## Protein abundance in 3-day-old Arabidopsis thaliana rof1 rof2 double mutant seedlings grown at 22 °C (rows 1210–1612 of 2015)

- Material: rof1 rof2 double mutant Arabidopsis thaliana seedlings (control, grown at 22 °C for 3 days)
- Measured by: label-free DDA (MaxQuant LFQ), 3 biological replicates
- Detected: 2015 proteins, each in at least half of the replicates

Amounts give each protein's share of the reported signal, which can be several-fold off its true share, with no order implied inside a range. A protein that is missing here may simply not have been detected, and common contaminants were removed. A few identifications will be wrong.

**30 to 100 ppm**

| gene name | description |
| --- | --- |
| ABCE2 | ABC transporter E family member 2 |
| ABCF1 | ABC transporter F family member 1 |
| ABCF3 | ABC transporter F family member 3 |
| ABCF4 | ABC transporter F family member 4 |
| ACLA-1 | ATP-citrate synthase alpha chain protein 1 |
| ACLB-2 | ATP-citrate synthase beta chain protein 2 |
| ACR12 | ACT domain-containing protein ACR12 |
| ACS | Acetyl-coenzyme A synthetase, chloroplastic/glyoxysomal |
| ADH1 | Alcohol dehydrogenase class-P |
| AGD9 | Probable ADP-ribosylation factor GTPase-activating protein AGD9 |
| AGT2 | Alanine--glyoxylate aminotransferase 2 homolog 1, mitochondrial |
| AHB1 | Anaerobic nitrite reductase AHB1 |
| ALDH10A8 | Aminoaldehyde dehydrogenase ALDH10A8, chloroplastic |
| ALDH3H1 | Aldehyde dehydrogenase family 3 member H1 |
| ALS | Acetolactate synthase, chloroplastic |
| ALY1 | THO complex subunit 4A |
| ALY2 | THO complex subunit 4B |
| AMC4 | Metacaspase-4 |
| APF2 | Aspartyl protease family protein 2 |
| APG3 | Peptide chain release factor APG3, chloroplastic |
| ARD2/ARD3 | Acireductone dioxygenase 2 |
| ARP4 | Actin-related protein 4 |
| ASE2 | Amidophosphoribosyltransferase 2, chloroplastic |
| At1g02150 | Pentatricopeptide repeat-containing protein At1g02150 |
| At1g08110 | Lactoylglutathione lyase |
| At1g14940 | Polyketide cyclase/dehydrase and lipid transport superfamily protein |
| At1g26850 | Probable methyltransferase PMT2 |
| At1g29350 | RNA polymerase II degradation factor-like protein (DUF1296) |
| At1g29470 | Probable methyltransferase PMT24 |
| At1g30630 | Coatomer subunit epsilon-1 |
| At1g47710 | Serpin-ZX |
| At1g52730 | Serine-threonine kinase receptor-associated protein |
| At1g55160 | WAS/WASL-interacting family protein |
| At1g73230 | Nascent polypeptide-associated complex subunit beta |
| At1g74260 | Probable phosphoribosylformylglycinamidine synthase, chloroplastic/mitochondrial |
| At1g75280 | Isoflavone reductase homolog P3 |
| At1g76140 | Prolyl endopeptidase |
| At1g78850 | EP1-like glycoprotein 3 |
| At2g20760 | Clathrin light chain 1 |
| At2g21250 | NAD(P)-linked oxidoreductase superfamily protein |
| At2g23930 | Probable small nuclear ribonucleoprotein G |
| At2g25830 | Probable transcriptional regulatory protein At2g25830 |
| At2g25970 | F17H15.1/F17H15.1 |
| At2g26230 | Uricase |
| At2g27680 | At2g27680/F15K20.22 |
| At2g30930 | Expressed protein |
| At2g34460 | Uncharacterized protein At2g34460, chloroplastic |
| At2g36580 | Pyruvate kinase |
| At2g39670 | At2g39670/F17A14.4 |
| At2g44310 | Calcium-binding EF-hand family protein |
| At2g46140 | Desiccation-related protein At2g46140 |
| At2g47780 | REF/SRPP-like protein At2g47780 |
| At3g02770 | Putative 4-hydroxy-4-methyl-2-oxoglutarate aldolase 1 |
| At3g02880 | Probable inactive receptor kinase At3g02880 |
| At3g03920 | Putative H/ACA ribonucleoprotein complex subunit 1-like protein 1 |
| At3g13160 | Small ribosomal subunit protein mS79 (rPPR3b) |
| At3g15090 | AT3g15090/K15M2_24 |
| At3g15180 | ARM repeat superfamily protein |
| At3g15280 | AT3g15280/K7L4_8 |
| At3g53970 | Probable proteasome inhibitor |
| At3g57050 | Cystathionine beta-lyase, chloroplastic |
| At3g61260 | Uncharacterized protein At3g61260 |
| At4g01037 | Protein WHAT'S THIS FACTOR 1 homolog, chloroplastic |
| At4g12130 | Putative transferase At4g12130, mitochondrial |
| At4g13360 | 3-hydroxyisobutyryl-CoA hydrolase-like protein 3, mitochondrial |
| At4g29120 | Probable 3-hydroxyisobutyrate dehydrogenase-like 1, mitochondrial |
| At4g30220 | Probable small nuclear ribonucleoprotein F |
| At4g33760 | Aspartate--tRNA ligase, chloroplastic/mitochondrial |
| At5g08180 | H/ACA ribonucleoprotein complex subunit 2-like protein |
| At5g11560 | ER membrane protein complex subunit 1 |
| At5g13030 | Selenoprotein O |
| At5g13360 | Auxin reponsive-like protein |
| At5g19100 | Eukaryotic aspartyl protease family protein |
| At5g24165 | At5g24165 |
| At5g26710 | Glutamate--tRNA ligase, cytoplasmic |
| At5g36230 | ARM repeat superfamily protein |
| At5g37475 | Eukaryotic translation initiation factor 3 subunit J |
| At5g44310 | Late embryogenesis abundant protein (LEA) family protein |
| At5g44380 | Berberine bridge enzyme-like 24 |
| At5g53850 | Probable bifunctional methylthioribulose-1-phosphate dehydratase/enolase-phosphatase E1 |
| At5g61970 | Signal recognition particle subunit SRP68 |
| At5g66530 | glucose-6-phosphate 1-epimerase |
| BAG7 | BAG family molecular chaperone regulator 7 |
| BETAB-AD/BETAC-AD | Beta-adaptin-like protein B |
| BFRUCT4 | Acid beta-fructofuranosidase 4, vacuolar |
| BGAL8 | Beta-galactosidase 8 |
| BGLU19 | Beta-glucosidase 19 |
| BIG5 | Brefeldin A-inhibited guanine nucleotide-exchange protein 5 |
| BOB1 | Protein BOBBER 1 |
| BOU | Mitochondrial carnitine/acylcarnitine carrier-like protein |
| BSD2 | Protein BUNDLE SHEATH DEFECTIVE 2, chloroplastic |
| bVPE | Vacuolar-processing enzyme beta-isozyme |
| BXL2 | Probable beta-D-xylosidase 2 |
| BXL6 | Probable beta-D-xylosidase 6 |
| BXL7 | Probable beta-D-xylosidase 7 |
| CARA | Carbamoyl phosphate synthase small chain, chloroplastic |
| CBBY | CBBY-like protein |
| CBF5 | H/ACA ribonucleoprotein complex subunit 4 |
| CBSX1 | CBS domain-containing protein CBSX1, chloroplastic |
| CBSX2 | CBS domain-containing protein CBSX2, chloroplastic |
| CCOAOMT1 | Caffeoyl-CoA O-methyltransferase 1 |
| CDSP32 | Thioredoxin-like protein CDSP32, chloroplastic |
| CER2 | Protein ECERIFERUM 2 |
| CGS1 | Cystathionine gamma-synthase 1, chloroplastic |
| CIB22 | NADH dehydrogenase [ubiquinone] 1 beta subcomplex subunit 9 |
| CJD1 | Protein CHLOROPLAST J-LIKE DOMAIN 1, chloroplastic |
| CLB | Calcium-dependent lipid-binding protein |
| CLO/GFL | 110 kDa U5 small nuclear ribonucleoprotein component CLO |
| CLPP5 | ATP-dependent Clp protease proteolytic subunit 5, chloroplastic |
| CLPP6 | ATP-dependent Clp protease proteolytic subunit 6, chloroplastic |
| COX2 | Cytochrome c oxidase subunit 2 |
| COX5B-1 | Cytochrome c oxidase subunit 5b-1, mitochondrial |
| CPP1 | Protein CHAPERONE-LIKE PROTEIN OF POR1, chloroplastic |
| CRL1 | NAD(P)-binding Rossmann-fold superfamily protein |
| CRWN1 | Protein CROWDED NUCLEI 1 |
| CSN3 | COP9 signalosome complex subunit 3 |
| CSP2 | Cold shock protein 2 |
| CSP3 | Cold shock domain-containing protein 3 |
| CWINV1 | Beta-fructofuranosidase, insoluble isoenzyme CWINV1 |
| CYCLASE1/CYCLASE3 | Cyclase-like protein 1 |
| CYP38 | Peptidyl-prolyl cis-trans isomerase CYP38, chloroplastic |
| CYTC-2 | Cytochrome c-2 |
| DBP | Remorin |
| DCP5 | Protein decapping 5 |
| DDI1 | Protein DNA-DAMAGE INDUCIBLE 1 |
| DEGP2 | Protease Do-like 2, chloroplastic |
| DHQS | 3-dehydroquinate synthase, chloroplastic |
| DIT2-1 | Dicarboxylate transporter 2.1, chloroplastic |
| DJ1B | Protein DJ-1 homolog B |
| DPE2 | 4-alpha-glucanotransferase DPE2 |
| DSI-1VOC | Dessication-induced 1VOC superfamily protein |
| DSK2A | Ubiquitin domain-containing protein DSK2a |
| DUT | Deoxyuridine 5'-triphosphate nucleotidohydrolase |
| E1 ALPHA | Pyruvate dehydrogenase E1 component subunit alpha-1, mitochondrial |
| EBM | Mannosylglycoprotein endo-beta-mannosidase |
| ECA4/ECA1 | Calcium-transporting ATPase 4, endoplasmic reticulum-type |
| EIF2A | Eukaryotic translation initiation factor 2 subunit alpha |
| EIF4B3 | Eukaryotic translation initiation factor 4B3 |
| ELF5A-3 | Eukaryotic translation initiation factor 5A-3 |
| EM1 | Em-like protein GEA1 |
| EMB1144 | Chorismate synthase, chloroplastic |
| EMB1865 | CRS1 / YhbY (CRM) domain-containing protein |
| EMB2004 | RNI-like superfamily protein |
| EMB2360 | Glutathione reductase, chloroplastic |
| EMB2761 | Threonine--tRNA ligase, chloroplastic/mitochondrial 2 |
| EMB3003 | Dihydrolipoyllysine-residue acetyltransferase component 5 of pyruvate dehydrogenase complex, chloroplastic |
| ENO3 | Cytosolic enolase 3 |
| ENODL2 | Early nodulin-like protein 2 |
| ERD15 | Protein EARLY RESPONSIVE TO DEHYDRATION 15 |
| F15E12.10 | Eukaryotic translation initiation factor 3 subunit J |
| F18E5.200 | AT4g21580/F18E5_200 |
| F21O3.19 | 2Fe-2S ferredoxin-like superfamily protein |
| F22I13.120 | Uncharacterized protein AT4g38350 |
| F22O6_120 | At3g52500 |
| F24D7.19 | At1g63610 |
| F24G16.50 | Uncharacterized protein F24G16.50 |
| F28O16.18 | Eukaryotic translation initiation factor 5B |
| F3H | Naringenin,2-oxoglutarate 3-dioxygenase |
| F4F15.340 | AT3g52230/F4F15_340 |
| F6I1.15 | At1g16880 |
| F7F23.11 | GrpE protein homolog |
| FAP1 | Fatty-acid-binding protein 1 |
| FDC1 | Ferredoxin C 1, chloroplastic |
| FER | Receptor-like protein kinase FERONIA |
| FER3 | Ferritin-3, chloroplastic |
| FES1A | Fes1A |
| FIP | AT5g02160 |
| FKBP13 | Peptidyl-prolyl cis-trans isomerase FKBP13, chloroplastic |
| FKBP15-1 | Peptidyl-prolyl cis-trans isomerase FKBP15-1 |
| FLA9 | Fasciclin-like arabinogalactan protein 9 |
| FLK | Flowering locus K homology domain |
| FNRL | F9L1.8 protein |
| FOLD2 | Bifunctional protein FolD 2 |
| FTRC | Ferredoxin-thioredoxin reductase catalytic chain, chloroplastic |
| FTSH1 | ATP-dependent zinc metalloprotease FTSH 1, chloroplastic |
| FTSH8 | ATP-dependent zinc metalloprotease FTSH 8, chloroplastic |
| GAL1 | Galactokinase |
| GATB | Glutamyl-tRNA(Gln) amidotransferase subunit B, chloroplastic/mitochondrial |
| GCP1 | Germination-specific cysteine protease 1 |
| GDPDL3 | Glycerophosphodiester phosphodiesterase GDPDL3 |
| GGPPS1 | Heterodimeric geranylgeranyl pyrophosphate synthase large subunit 1, chloroplastic |
| GHS1 | Ribosomal protein S21 family protein |
| GLN1-2 | Glutamine synthetase cytosolic isozyme 1-2 |
| GLU2 | Ferredoxin-dependent glutamate synthase 2, chloroplastic |
| GLUTRBP | Glutamyl-tRNA reductase-binding protein, chloroplastic |
| GLX2-2 | Hydroxyacylglutathione hydrolase cytoplasmic |
| GPAT4 | Glycerol-3-phosphate 2-O-acyltransferase 4 |
| GRF7 | 14-3-3-like protein GF14 nu |
| GRXS12 | Monothiol glutaredoxin-S12, chloroplastic |
| GRXS17 | Monothiol glutaredoxin-S17 |
| GSDA | Guanosine deaminase |
| GWD1 | Alpha-glucan water dikinase 1, chloroplastic |
| GWD3 | Phosphoglucan, water dikinase, chloroplastic |
| HACL | 2-hydroxyacyl-CoA lyase |
| HAT | Zinc finger BED domain-containing protein DAYSLEEPER |
| HCF101 | Fe-S cluster assembly factor HCF101, chloroplastic |
| HDT2 | Histone deacetylase HDT2 |
| HEME1 | Uroporphyrinogen decarboxylase 1, chloroplastic |
| HER2 | AT5g63620/MBK5_9 |
| HIPL1 | HIPL1 protein |
| HOP3 | Hsp70-Hsp90 organizing protein 3 |
| HP30-1 | Chloroplastic import inner membrane translocase subunit HP30-1 |
| HPR2 | Glyoxylate/hydroxypyruvate reductase A HPR2 |
| HSP17.6C | 17.6 kDa class I heat shock protein 3 |
| HSP17.7 | 17.7 kDa class II heat shock protein |
| HSP70-5 | Heat shock 70 kDa protein 5 |
| HSP70-8 | Heat shock 70 kDa protein 8 |
| IDH5 | Isocitrate dehydrogenase [NAD] catalytic subunit 5, mitochondrial |
| IMPA1 | Importin subunit alpha-1 |
| ISPD | 2-C-methyl-D-erythritol 4-phosphate cytidylyltransferase, chloroplastic |
| JAL35 | Jacalin-related lectin 35 |
| K10A8_10 | phosphoglucomutase (alpha-D-glucose-1,6-bisphosphate-dependent) |
| KCS19 | 3-ketoacyl-CoA synthase 19 |
| KDSA1 | 2-dehydro-3-deoxyphosphooctonate aldolase 1 |
| KING1 | SNF1-related protein kinase regulatory subunit gamma-1 |
| KTI4 | Kunitz trypsin inhibitor 4 |
| LEC | Lectin-like protein LEC |
| LGALDH | L-galactose dehydrogenase |
| LOG8 | Cytokinin riboside 5'-monophosphate phosphoribohydrolase LOG8 |
| LTI65 | Low-temperature-induced 65 kDa protein |
| LYSA1 | Diaminopimelate decarboxylase 1, chloroplastic |
| LYSA2 | Diaminopimelate decarboxylase 2, chloroplastic |
| MAH20.10 | Ribosomal RNA small subunit methyltransferase J |
| MAJ23.90 | AT5g10730/MAJ23_90 |
| MBD10 | Methyl-CpG-binding domain-containing protein 10 |
| MBF1A | Multiprotein-bridging factor 1a |
| MCCA | Methylcrotonoyl-CoA carboxylase subunit alpha, mitochondrial |
| MCD7.8 | Pyruvate kinase |
| MENB | 1,4-dihydroxy-2-naphthoyl-CoA synthase, peroxisomal |
| MES3 | Methylesterase 3 |
| MHJ24.11 | AT5g64130/MHJ24_11 |
| MJC20.7 | Metal-dependent protein hydrolase |
| MORF8 | Multiple organellar RNA editing factor 8, chloroplastic/mitochondrial |
| MPH1 | Protein MAINTENANCE OF PSII UNDER HIGH LIGHT 1 |
| MRSA2/MSRA3 | Peptide methionine sulfoxide reductase A2 |
| MSI4 | WD-40 repeat-containing protein MSI4 |
| MSJ1.11 | Nuclear protein-like |
| MT-CYB | Cytochrome b |
| MTHFR2 | Methylenetetrahydrofolate reductase (NADH) 2 |
| MUF9.9 | Protein transport protein Sec61 subunit beta |
| MUSE7 | 28 kDa heat/acid-stable phosphoprotein-like protein |
| MVP1 | Inactive GDSL esterase/lipase-like protein 25 |
| NAA10 | N-terminal acetyltransferase A complex catalytic subunit NAA10 |
| NAD-ME2 | NAD-dependent malic enzyme 2, mitochondrial |
| NADP-ME2 | NADP-dependent malic enzyme 2 |
| NAGK | Acetylglutamate kinase, chloroplastic |
| NAP1;3 | Nucleosome assembly protein 1;3 |
| NIT2 | Nitrilase 2 |
| NLP3 | Omega-amidase, chloroplastic |
| NODGS | Nodulin/glutamine synthase-like protein |
| NOP5-1 | Probable nucleolar protein 5-1 |
| NQR | ARP protein |
| NSF | Vesicle-fusing ATPase |
| NTF2 | Nuclear transport factor 2 |
| OBAP2C | Oil body-associated protein 2C |
| OEP64 | Outer envelope protein 64, chloroplastic |
| ORP3C | Oxysterol-binding protein-related protein 3C |
| OST1B | Dolichyl-diphosphooligosaccharide--protein glycosyltransferase subunit 1B |
| OVA4 | Tryptophan--tRNA ligase, chloroplastic/mitochondrial |
| P5CSB/P5CSA | Delta-1-pyrroline-5-carboxylate synthase B |
| PAA1 | Proteasome subunit alpha type-6-A |
| PAB | Protein IN CHLOROPLAST ATPASE BIOGENESIS, chloroplastic |
| PAPP5 | Serine/threonine-protein phosphatase 5 |
| PATL3 | Patellin-3 |
| PATL4 | Patellin-4 |
| PBD1 | Proteasome subunit beta type-2-A |
| PDC2/PDC1 | Pyruvate decarboxylase 2 |
| PDCD5 | At1g29850/F1N18_19 |
| PDIL1-3 | Protein disulfide isomerase-like 1-3 |
| PER3 | Peroxidase 3 |
| PER71 | Peroxidase 71 |
| PEX11D | Peroxisomal membrane protein 11D |
| PFD5 | Prefoldin subunit 5 |
| PFK7/PFK3/PFK6/… | ATP-dependent 6-phosphofructokinase 7 |
| PGRL1A | PGR5-like protein 1A, chloroplastic |
| PHB2 | Prohibitin-2, mitochondrial |
| PIP | Proline iminopeptidase |
| PIP2-2 | Aquaporin PIP2-2 |
| PLDDELTA | Phospholipase D delta |
| PNSL5 | Photosynthetic NDH subunit of lumenal location 5, chloroplastic |
| PP2AA2 | Serine/threonine-protein phosphatase 2A 65 kDa regulatory subunit A beta isoform |
| PRCE3 | Transmembrane protein |
| PROC1 | Pyrroline-5-carboxylate reductase |
| PRP19B | Pre-mRNA-processing factor 19 homolog 2 |
| PRP39-1 | Pre-mRNA-processing factor 39-1 |
| PSA2 | Protein PHOTOSYSTEM I ASSEMBLY 2, chloroplastic |
| PTAC12 | Protein PLASTID TRANSCRIPTIONALLY ACTIVE 12, chloroplastic |
| PTAC14 | Protein PLASTID TRANSCRIPTIONALLY ACTIVE 14 |
| PTAC3 | Plastid transcriptionally active 3 |
| PTAC6 | PLASTID TRANSCRIPTIONALLY ACTIVE protein 6, chloroplastic |
| PUMPKIN | Uridylate kinase PUMPKIN, chloroplastic |
| PYG7 | Tetratricopeptide repeat domain-containing protein PYG7, chloroplastic |
| PYRB | Aspartate carbamoyltransferase, chloroplastic |
| PYRD | Dihydroorotate dehydrogenase (quinone), mitochondrial |
| Q8LGC3 | Putative disease resistance protein |
| QCR6-1 | Cytochrome b-c1 complex subunit 6-1, mitochondrial |
| RABA1B | Ras-related protein RABA1b |
| RABA4A/RABA4C | Ras-related protein RABA4a |
| RABE1C | Ras-related protein RABE1c |
| RABF1 | Ras-related protein RABF1 |
| RACK1C | Small ribosomal subunit protein RACK1x |
| RANBP1B | Ran-binding protein 1 homolog b |
| RBP45C | Polyadenylate-binding protein RBP45C |
| RGP5 | Probable UDP-arabinopyranose mutase 5 |
| RH37 | DEAD-box ATP-dependent RNA helicase 37 |
| RIQ1 | Wiskott-aldrich syndrome family protein, putative (DUF1118) |
| RPL13AD | Large ribosomal subunit protein uL13w |
| RPL18B | Large ribosomal subunit protein eL18y |
| rpl20 | Large ribosomal subunit protein bL20c |
| rpl22 | Large ribosomal subunit protein uL22c |
| RPN2B | 26S proteasome non-ATPase regulatory subunit 1 homolog B |
| rpoA | DNA-directed RNA polymerase subunit alpha |
| rpoB | DNA-directed RNA polymerase subunit beta |
| rpoC2 | DNA-directed RNA polymerase subunit beta'' |
| RPP3B | Large ribosomal subunit protein P3y |
| rps15 | Small ribosomal subunit protein uS15c |
| RPS23A/RPS23B | Small ribosomal subunit protein uS12z |
| RPS3C | Small ribosomal subunit protein uS3x |
| RPS9 | Small ribosomal subunit protein uS9c |
| SBT1.8 | Subtilisin-like protease SBT1.8 |
| SCPL19 | Serine carboxypeptidase-like 19 |
| SCPL49 | Serine carboxypeptidase-like 49 |
| SDRA | Short-chain dehydrogenase/reductase SDRA |
| SEC23F | Protein transport protein SEC23 F |
| SECA1 | Protein translocase subunit SECA1, chloroplastic |
| SKL1 | Probable inactive shikimate kinase like 1, chloroplastic |
| SKU5 | Monocopper oxidase-like protein SKU5 |
| SMP1 | SEED MATURATION PROTEIN 1 |
| SOX | Sulfite oxidase |
| SPDSYN2 | Spermidine synthase 2 |
| SRK2B | Serine/threonine-protein kinase SRK2B |
| STL2P | SEC12-like protein 2 |
| STR11 | Rhodanese-like domain-containing protein 11, chloroplastic |
| STR2 | Thiosulfate/3-mercaptopyruvate sulfurtransferase 2 |
| SUFE1 | SufE-like protein 1, chloroplastic/mitochondrial |
| SUMO1 | Small ubiquitin-related modifier 1 |
| SVB | At1g56580/F25P12_18 |
| SVR3 | Putative elongation factor TypA-like SVR3, chloroplastic |
| SYP71 | Syntaxin-71 |
| T10K17.100 | TBCC domain-containing protein 1 |
| T22K7_10 | Nicalin |
| T24C20_20 | AT3G48140 protein |
| T26I12.100 |  |
| T2J15.11 | Dessication-related protein, putative; 70055-71849 |
| T5P19_110 | GroES-like zinc-binding alcohol dehydrogenase family protein |
| TIC214 | Protein TIC 214 |
| TIF3D1 | Eukaryotic translation initiation factor 3 subunit D |
| TIF3K1 | Eukaryotic translation initiation factor 3 subunit K |
| TL20.3 | Thylakoid lumenal protein TL20.3, chloroplastic |
| TMN1 | Transmembrane 9 superfamily member 1 |
| TMN3 | Transmembrane 9 superfamily member 3 |
| TOC34 | Translocase of chloroplast 34, chloroplastic |
| TOL1 | TOM1-like protein 1 |
| TOM2AH2 | Tetraspanin-18 |
| TRM112A | Multifunctional methyltransferase subunit TRM112 homolog A |
| TRX5 | Thioredoxin H5 |
| TSB1/TSB2 | Tryptophan synthase beta chain 1, chloroplastic |
| TSBTYPE2 | tryptophan synthase |
| TUBA3/TUBA5 | Tubulin alpha-3 chain |
| UBP12 | Ubiquitin C-terminal hydrolase 12 |
| UBP14 | Ubiquitin carboxyl-terminal hydrolase 14 |
| UBP6 | Ubiquitin carboxyl-terminal hydrolase 6 |
| UCRQ-1/UCRQ-2 | Cytochrome b-c1 complex subunit 8-1, mitochondrial |
| UEV1D | Ubiquitin-conjugating enzyme E2 variant 1D |
| UGD3 | UDP-glucose 6-dehydrogenase 3 |
| UGD4 | UDP-glucose 6-dehydrogenase 4 |
| UGT74D1 | UDP-glycosyltransferase 74D1 |
| UGT78D2 | Flavonol 3-O-glucosyltransferase |
| UMK3 | UMP-CMP kinase 3 |
| UP3 | Stress-response A/B barrel domain-containing protein UP3 |
| UPP | Uracil phosphoribosyltransferase, chloroplastic |
| UVR8 | Ultraviolet-B receptor UVR8 |
| VHA-F | V-type proton ATPase subunit F |
| VLN3 | Villin-3 |
| WHY2 | Single-stranded DNA-binding protein WHY2, mitochondrial |
| WPP2 | WPP domain-containing protein 2 |

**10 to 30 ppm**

| gene | protein name |
| --- | --- |
| APG | GDSL esterase/lipase APG |
| ASN1 | Asparagine synthetase [glutamine-hydrolyzing] 1 |
| At1g72165/T9N14_2 | MICOS complex subunit, putative (DUF543) |
| At4g18810 | At4g18810 |
| At5g11770 | NADH dehydrogenase [ubiquinone] iron-sulfur protein 7, mitochondrial |
| At5g15610 | Eukaryotic translation initiation factor 3 subunit M |
| At5g16590 | Probable inactive receptor kinase At5g16590 |
| At5g16730 | WEB family protein At5g16730, chloroplastic |
| EMB86 | Alanine--tRNA ligase, chloroplastic/mitochondrial |
| EPSIN1 | Clathrin interactor EPSIN 1 |
| IGMT5 | Indole glucosinolate O-methyltransferase 5 |
| IMDH2 | 3-isopropylmalate dehydrogenase 2, chloroplastic |
| LHB1B1 | Chlorophyll a-b binding protein, chloroplastic |
| NCA1 | Protein NCA1 |
| ND2 | NADH-ubiquinone oxidoreductase chain 2 |
| OEP163 | Outer envelope pore protein 16-3, chloroplastic/mitochondrial |
| OEP61 | Outer envelope protein 61 |
| OVA7 | Serine--tRNA ligase, chloroplastic/mitochondrial |
| PER32 | Peroxidase 32 |
| RABA2A | Ras-related protein RABA2a |
| RBG2 | Glycine-rich RNA-binding protein 2, mitochondrial |
| RBP45A | Polyadenylate-binding protein RBP45A |
| RBP47B | Polyadenylate-binding protein RBP47B |
| RCE1 | NEDD8-conjugating enzyme Ubc12 |
| STR9 | Rhodanese-like domain-containing protein 9, chloroplastic |
| UBA2 | Ubiquitin-activating enzyme E1 2 |
| YMF19 | ATP synthase protein YMF19 |